## Sus scrofa PLD2 Phospholipase

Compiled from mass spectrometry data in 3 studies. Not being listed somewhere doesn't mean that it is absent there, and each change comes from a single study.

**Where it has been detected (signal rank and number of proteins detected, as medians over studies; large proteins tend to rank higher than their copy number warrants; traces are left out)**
* breast; rank 900 of 2200 (1 study)
* anterior pituitary cells; rank 1800 of 6400 (1 study)
* pancreatic ductal organoids; rank 5500 of 8300 (1 study)

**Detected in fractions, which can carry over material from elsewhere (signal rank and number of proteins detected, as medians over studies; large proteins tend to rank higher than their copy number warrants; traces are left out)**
* breast, decellularized extracellular matrix; rank 140 of 1300 (1 study)